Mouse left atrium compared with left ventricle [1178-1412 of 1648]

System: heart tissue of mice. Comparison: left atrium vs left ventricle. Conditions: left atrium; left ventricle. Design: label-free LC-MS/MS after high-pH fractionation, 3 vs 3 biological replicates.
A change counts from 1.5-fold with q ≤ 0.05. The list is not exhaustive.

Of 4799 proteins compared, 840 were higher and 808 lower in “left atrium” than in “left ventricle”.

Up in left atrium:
gene name	protein	fold	same direction in
Serpinf2	Alpha-2-antiplasmin	1.8×	3/3
Afm	Afamin	1.8×	3/3
Ccdc141	Coiled-coil domain-containing protein 141	1.8×	3/3
Palld	Palladin	1.8×	3/3
Fkbp9	Peptidyl-prolyl cis-trans isomerase FKBP9	1.8×	3/3
Ap2a2	AP-2 complex subunit alpha-2	1.8×	3/3
Fbln2	Fibulin-2	1.8×	3/3
Plaa	Phospholipase A-2-activating protein	1.8×	3/3
S100a4	Protein S100-A4	1.8×	3/3
Sec24c	Sec24 related gene family, member C (S. cerevisiae)	1.8×	3/3
Rab8a	Ras-related protein Rab-8A	1.8×	3/3
Fkbp2	Peptidyl-prolyl cis-trans isomerase FKBP2	1.8×	3/3
Vps13a	Intermembrane lipid transfer protein VPS13A	1.8×	3/3
Api5	Apoptosis inhibitor 5	1.8×	3/3
Slfn5	Schlafen family member 5	1.8×	3/3
Supt4h1a	Transcription elongation factor SPT4-A	1.8×	3/3
Csnk1a1	Casein kinase I isoform alpha	1.8×	3/3
Cand1	Cullin-associated NEDD8-dissociated protein 1	1.8×	3/3
Prkd2	Serine/threonine-protein kinase D2	1.8×	3/3
Dhrs7b	Dehydrogenase/reductase SDR family member 7B	1.8×	3/3
Gnb2	Guanine nucleotide-binding protein G(I)/G(S)/G(T) subunit beta-2	1.8×	3/3
Ralb	Ras-related protein Ral-B	1.8×	3/3
Iigp1	Interferon-inducible GTPase 1	1.8×	3/3
Aprt	Adenine phosphoribosyltransferase	1.8×	3/3
Rpn1	Dolichyl-diphosphooligosaccharide--protein glycosyltransferase subunit 1	1.8×	3/3
Cyfip1	Cytoplasmic FMR1-interacting protein 1	1.8×	3/3
Galnt2	Polypeptide N-acetylgalactosaminyltransferase 2	1.8×	3/3
Thbd	Thrombomodulin	1.8×	3/3
Smarca4	SWI/SNF-related matrix-associated actin-dependent regulator of chromatin subfamily A member 4	1.8×	3/3
Fkbp8	Peptidyl-prolyl cis-trans isomerase FKBP8	1.8×	3/3
Ccdc91	Coiled-coil domain-containing protein 91	1.8×	3/3
Ppp1r13l	RelA-associated inhibitor	1.8×	3/3
Serpinh1	Serpin H1	1.8×	3/3
Hnrnpul2	Heterogeneous nuclear ribonucleoprotein U-like protein 2	1.8×	3/3
Atl3	Atlastin-3	1.8×	3/3
Ctsz	Cathepsin Z	1.8×	3/3
Plxdc2	Plexin domain-containing protein 2	1.8×	3/3
Mtor	Serine/threonine-protein kinase mTOR	1.8×	3/3
Uggt1	UDP-glucose:glycoprotein glucosyltransferase 1	1.8×	3/3
Rab8b	Ras-related protein Rab-8B	1.8×	3/3
Mxra8	Matrix remodeling-associated protein 8	1.8×	3/3
Nt5c2	5-nucleotidase, cytosolic II	1.8×	3/3
H2ac20/Hist2h2aa1	Histone H2A type 2-C	1.8×	3/3
Ptbp2	Polypyrimidine tract-binding protein 2	1.8×	3/3
Tsnax	Translin-associated protein X	1.8×	3/3
Ppox	Protoporphyrinogen oxidase	1.8×	3/3
Slc25a15	Mitochondrial ornithine transporter 1	1.7×	3/3
C8b	Complement component C8 beta chain	1.7×	3/3
Ecm1	Extracellular matrix protein 1	1.7×	3/3
Gmpr2	GMP reductase 2	1.7×	3/3
Utrn	utrophin	1.7×	3/3
Larp4b	La-related protein 4B	1.7×	3/3
Eef1g	Elongation factor 1-gamma	1.7×	3/3
Ppp6c	Serine/threonine-protein phosphatase 6 catalytic subunit	1.7×	3/3
Cnot1	CCR4-NOT transcription complex subunit 1	1.7×	3/3
Ubqln2	Ubiquilin-2	1.7×	3/3
Cdh13	Cadherin-13	1.7×	3/3
Fcgrt	IgG receptor FcRn large subunit p51	1.7×	3/3
Armt1	Damage-control phosphatase ARMT1	1.7×	3/3
Stk4	Serine/threonine-protein kinase 4	1.7×	3/3
Sec62	Translocation protein SEC62	1.7×	3/3
Tm9sf2	Transmembrane 9 superfamily member 2	1.7×	3/3
Ddrgk1	DDRGK domain-containing protein 1	1.7×	3/3
Rab22a	Ras-related protein Rab-22A	1.7×	3/3
F10	Coagulation factor X	1.7×	3/3
Cd163	Scavenger receptor cysteine-rich type 1 protein M130	1.7×	3/3
Cpq	Carboxypeptidase Q	1.7×	3/3
Scyl2	SCY1-like protein 2	1.7×	3/3
Arf6	ADP-ribosylation factor 6	1.7×	3/3
Rmdn2	Regulator of microtubule dynamics protein 2	1.7×	3/3
Pycard	Apoptosis-associated speck-like protein containing a CARD	1.7×	3/3
Clta	clathrin, light polypeptide (Lca)	1.7×	3/3
Zhx2	Zinc fingers and homeoboxes protein 2	1.7×	3/3
Adnp	Activity-dependent neuroprotector homeobox protein	1.7×	3/3
Mpp1	55 kDa erythrocyte membrane protein	1.7×	3/3
Sec23ip	Sec23 interacting protein	1.7×	3/3
Sacm1l	Phosphatidylinositol-3-phosphatase SAC1	1.7×	3/3
Raf1	RAF proto-oncogene serine/threonine-protein kinase	1.7×	3/3
S100a11	Protein S100-A11	1.7×	3/3
Trappc11	Trafficking protein particle complex subunit 11	1.7×	3/3
Ghdc	GH3 domain-containing protein	1.7×	3/3
Atp8a1	Phospholipid-transporting ATPase IA	1.7×	3/3
Gnb1	Guanine nucleotide-binding protein G(I)/G(S)/G(T) subunit beta-1	1.7×	3/3
Lmnb2	lamin B2	1.7×	3/3
Tuba1b	Tubulin alpha-1B chain	1.7×	3/3
Gdpd1	Lysophospholipase D GDPD1	1.7×	3/3
Plec	Plectin	1.7×	3/3
Ttll12	Tubulin--tyrosine ligase-like protein 12	1.7×	3/3
Gbf1	Golgi-specific brefeldin A-resistance guanine nucleotide exchange factor 1	1.7×	3/3
Pdia6	protein disulfide isomerase associated 6	1.7×	3/3
Plod1	Procollagen-lysine,2-oxoglutarate 5-dioxygenase 1	1.7×	3/3
H2-Q10	H-2 class I histocompatibility antigen, Q10 alpha chain	1.7×	3/3
Safb	Scaffold attachment factor B1	1.7×	3/3
Poldip3	Polymerase delta-interacting protein 3	1.7×	3/3
Fn1	Fibronectin	1.7×	3/3
Ap3m1	AP-3 complex subunit mu-1	1.7×	3/3
Tnxb	tenascin XB	1.7×	3/3
Xpo1	Exportin-1	1.7×	3/3
Rab35	Ras-related protein Rab-35	1.7×	3/3
Mpv17	Mitochondrial inner membrane protein Mpv17	1.7×	3/3
Apob	Apolipoprotein B-100	1.7×	3/3
Ube2i	ubiquitin-conjugating enzyme E2I	1.7×	3/3
Tmed10	Transmembrane emp24 domain-containing protein 10	1.7×	3/3
Bccip	BRCA2 and CDKN1A-interacting protein	1.7×	3/3
Hmgn5	High mobility group nucleosome-binding domain-containing protein 5	1.7×	3/3
Nif3l1	NIF3-like protein 1	1.7×	3/3
Rhot1	Mitochondrial Rho GTPase 1	1.7×	3/3
Cbx3	chromobox 3	1.7×	3/3
Ppp3r1	Calcineurin subunit B type 1	1.7×	3/3
Tecrl	Trans-2,3-enoyl-CoA reductase-like	1.7×	3/3
Dnajc13	DnaJ (Hsp40) homolog, subfamily C, member 13	1.7×	3/3
Polr2b	DNA-directed RNA polymerase II subunit RPB2	1.7×	3/3
Ptpn23	Tyrosine-protein phosphatase non-receptor type 23	1.7×	3/3
Arglu1	Arginine and glutamate-rich protein 1	1.7×	3/3
Kpna6	Importin subunit alpha-7	1.7×	3/3
Get3	ATPase GET3	1.7×	3/3
Hnrnpul1	Heterogeneous nuclear ribonucleoprotein U-like protein 1	1.7×	3/3

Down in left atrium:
gene	protein name	fold	same direction in
Coq8a	Atypical kinase COQ8A, mitochondrial	1.8×	3/3
Suclg2	Succinate--CoA ligase [GDP-forming] subunit beta, mitochondrial	1.8×	3/3
Slc12a7	Solute carrier family 12 member 7	1.8×	3/3
Mrpl37	Large ribosomal subunit protein mL37	1.8×	3/3
Eepd1	Endonuclease/exonuclease/phosphatase family domain-containing protein 1	1.8×	3/3
Trmt10c	tRNA methyltransferase 10 homolog C	1.8×	3/3
Cuta	Protein CutA	1.8×	3/3
Mrpl11	Large ribosomal subunit protein uL11m	1.8×	3/3
Wdr1	WD repeat-containing protein 1	1.8×	3/3
Apoo	MICOS complex subunit Mic26	1.8×	3/3
Acad10	Acyl-CoA dehydrogenase family member 10	1.8×	2/2
Cmbl	Carboxymethylenebutenolidase homolog	1.8×	3/3
Ppip5k2	diphosphoinositol pentakisphosphate kinase 2	1.8×	3/3
Acyp2	Acylphosphatase-2	1.8×	3/3
Pgm1	Phosphoglucomutase-1	1.8×	3/3
Adh5	Alcohol dehydrogenase class-3	1.8×	3/3
Fgf1	Fibroblast growth factor 1	1.8×	3/3
Cmc2	COX assembly mitochondrial protein 2 homolog	1.8×	3/3
Uqcrq	Cytochrome b-c1 complex subunit 8	1.8×	3/3
Sdhaf1	Succinate dehydrogenase assembly factor 1, mitochondrial	1.8×	3/3
Suox	Sulfite oxidase, mitochondrial	1.8×	3/3
Ndufv3	NADH dehydrogenase (ubiquinone) flavoprotein 3	1.8×	3/3
S100a13	Protein S100-A13	1.8×	3/3
Mkrn2	E3 ubiquitin-protein ligase makorin-2	1.8×	3/3
Opa1	Dynamin-like GTPase OPA1, mitochondrial	1.8×	3/3
Sephs2	Selenide, water dikinase 2	1.8×	3/3
Pnpt1	Polyribonucleotide nucleotidyltransferase 1, mitochondrial	1.8×	3/3
Iah1	Isoamyl acetate-hydrolyzing esterase 1 homolog	1.8×	3/3
Septin11	Septin-11	1.8×	3/3
Acad8	acyl-Coenzyme A dehydrogenase family, member 8	1.8×	3/3
Atp5pf	ATP synthase peripheral stalk subunit F6, mitochondrial	1.8×	3/3
Snta1	Alpha-1-syntrophin	1.8×	3/3
Plcg2	1-phosphatidylinositol 4,5-bisphosphate phosphodiesterase gamma-2	1.8×	3/3
Phpt1	14 kDa phosphohistidine phosphatase	1.8×	3/3
Dlat	Dihydrolipoyllysine-residue acetyltransferase component of pyruvate dehydrogenase complex, mitochondrial	1.8×	3/3
Yme1l1	ATP-dependent zinc metalloprotease YME1L1	1.8×	3/3
Pfdn1	prefoldin 1	1.8×	3/3
Rpl32	Large ribosomal subunit protein eL32	1.8×	3/3
Uchl1	Ubiquitin carboxyl-terminal hydrolase isozyme L1	1.8×	3/3
Mtfp1	Mitochondrial fission process protein 1	1.8×	3/3
Klc2	kinesin light chain 2	1.8×	3/3
Fxn	Frataxin, mitochondrial	1.8×	3/3
Dnajc7	DnaJ homolog subfamily C member 7	1.8×	3/3
Aida	Axin interactor, dorsalization-associated protein	1.8×	3/3
Rnf114	E3 ubiquitin-protein ligase RNF114	1.8×	3/3
Bpnt1	3'(2'),5'-bisphosphate nucleotidase 1	1.8×	3/3
Mrpl55	Large ribosomal subunit protein mL55	1.8×	3/3
Kank3	KN motif and ankyrin repeat domain-containing protein 3	1.8×	3/3
Shank3	SH3 and multiple ankyrin repeat domains protein 3	1.8×	3/3
Pcbd2	Pterin-4-alpha-carbinolamine dehydratase 2	1.8×	3/3
Ufsp1	Ufm1-specific protease 1	1.8×	3/3
Upp1	Uridine phosphorylase 1	1.8×	3/3
Rida	2-iminobutanoate/2-iminopropanoate deaminase	1.8×	3/3
Abcf2	ATP-binding cassette sub-family F member 2	1.8×	3/3
Hmbs	Porphobilinogen deaminase	1.8×	3/3
Dlst	Dihydrolipoyllysine-residue succinyltransferase component of 2-oxoglutarate dehydrogenase complex, mitochondrial	1.8×	3/3
Itpkb	inositol 1,4,5-trisphosphate 3-kinase B	1.8×	2/2
Lpp	Lipoma-preferred partner homolog	1.8×	3/3
Mrpl19	Large ribosomal subunit protein bL19m	1.8×	3/3
Hspb8	Heat shock protein beta-8	1.8×	3/3
Lims1	LIM and senescent cell antigen-like domains 1	1.8×	3/3
Spg7	Mitochondrial inner membrane m-AAA protease component paraplegin	1.8×	3/3
Timm10b	Mitochondrial import inner membrane translocase subunit Tim10 B	1.7×	3/3
Egln1	Egl nine homolog 1	1.7×	3/3
Grb14	Growth factor receptor-bound protein 14	1.7×	3/3
Uqcc4	Ubiquinol-cytochrome c reductase complex assembly factor 4	1.7×	3/3
Acsf3	Malonate--CoA ligase ACSF3, mitochondrial	1.7×	3/3
Ptpn11	Tyrosine-protein phosphatase non-receptor type 11	1.7×	3/3
Gpsm1	G-protein-signaling modulator 1	1.7×	3/3
Mrps22	Small ribosomal subunit protein mS22	1.7×	3/3
Ctnna1	Catenin alpha-1	1.7×	3/3
Acaa1a/Acaa1b	3-ketoacyl-CoA thiolase A, peroxisomal	1.7×	3/3
Arpp19	cAMP-regulated phosphoprotein 19	1.7×	3/3
Tpi1	Triosephosphate isomerase	1.7×	3/3
Gimap4	GTPase IMAP family member 4	1.7×	3/3
H1-1	Histone H1.1	1.7×	3/3
Txnrd3	thioredoxin reductase 3	1.7×	3/3
Cfl2	Cofilin-2	1.7×	3/3
Abcb7	Iron-sulfur clusters transporter ABCB7, mitochondrial	1.7×	3/3
Mef2d	myocyte enhancer factor 2D	1.7×	3/3
Park7	Parkinson disease protein 7 homolog	1.7×	3/3
Nadk2	NAD kinase 2, mitochondrial	1.7×	3/3
Fkbp4	Peptidyl-prolyl cis-trans isomerase FKBP4	1.7×	3/3
Hrc	histidine rich calcium binding protein	1.7×	3/3
Mrpl42	Large ribosomal subunit protein mL42	1.7×	3/3
Mdh1	Malate dehydrogenase, cytoplasmic	1.7×	3/3
Ndufa4	NADH dehydrogenase (ubiquinone) 1 alpha subcomplex, 4	1.7×	3/3
Twf2	Twinfilin-2	1.7×	3/3
Limd1	LIM domain-containing protein 1	1.7×	3/3
Prkar1a	cAMP-dependent protein kinase type I-alpha regulatory subunit	1.7×	3/3
Pfkfb2	6-phosphofructo-2-kinase/fructose-2,6-biphosphatase 2	1.7×	3/3
Mrpl41	Large ribosomal subunit protein mL41	1.7×	3/3
Casq2	Calsequestrin-2	1.7×	3/3
Ttc7b	Tetratricopeptide repeat protein 7B	1.7×	3/3
Rpl29	Large ribosomal subunit protein eL29	1.7×	3/3
Hcls1	Hematopoietic lineage cell-specific protein	1.7×	3/3
Mterf2	Transcription termination factor 2, mitochondrial	1.7×	3/3
Dync1li1	Cytoplasmic dynein 1 light intermediate chain 1	1.7×	3/3
Rps11	Small ribosomal subunit protein uS17	1.7×	3/3
Luzp1	Leucine zipper protein 1	1.7×	3/3
Ogdh	2-oxoglutarate dehydrogenase complex component E1	1.7×	3/3
Ppm1b	protein phosphatase 1B, magnesium dependent, beta isoform	1.7×	3/3
Btf3	Transcription factor BTF3	1.7×	3/3
Sdr39u1	Epimerase family protein SDR39U1	1.7×	3/3
Rpl11	Large ribosomal subunit protein uL5	1.7×	3/3
Ciapin1	Anamorsin	1.7×	3/3
Rps24	Small ribosomal subunit protein eS24	1.7×	3/3
Mtfr1l	Mitochondrial fission regulator 1-like	1.7×	3/3
Luc7l2	Putative RNA-binding protein Luc7-like 2	1.7×	3/3
Fmo1	Flavin-containing monooxygenase 1	1.7×	3/3
Efr3a	Protein EFR3 homolog A	1.7×	3/3
Atp1b1	Sodium/potassium-transporting ATPase subunit beta-1	1.7×	3/3
Htra2	Serine protease HTRA2, mitochondrial	1.7×	3/3
Naxd	carbohydrate kinase domain containing	1.7×	3/3
Phospho1	Phosphoethanolamine/phosphocholine phosphatase	1.7×	3/3
Optn	Optineurin	1.7×	3/3
Slc25a4	ADP/ATP translocase 1	1.7×	3/3
Eef1a2	Elongation factor 1-alpha 2	1.7×	3/3